PGB2

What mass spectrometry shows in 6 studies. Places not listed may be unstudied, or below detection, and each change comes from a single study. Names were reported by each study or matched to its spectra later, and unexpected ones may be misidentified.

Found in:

blood plasma (Homo sapiens)  3 studies
blood serum (Mus musculus)  2 studies
blood serum (Homo sapiens)  1 study
liver (Rattus norvegicus)  1 study